# Glycine max TUFB1 (Elongation factor Tu, chloroplastic)

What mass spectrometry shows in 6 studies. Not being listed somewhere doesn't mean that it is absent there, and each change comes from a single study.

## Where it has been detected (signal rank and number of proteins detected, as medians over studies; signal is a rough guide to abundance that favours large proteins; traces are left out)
seed: rank 420 of 3500 (1 study)
alternative protein food: rank 690 of 4300 (1 study)
leaf: rank 650 of 1800 (4 studies, 360 to 850)

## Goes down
first trifoliate leaves of soybean (Williams 82) seedlings grown hydroponically; low phosphate vs high phosphate: quantified only in High phosphate (n=3)
leaves of soybean plants (Glycine max); Tetranychus urticae infestation (21 days) vs not infested: 4.4× (n=3)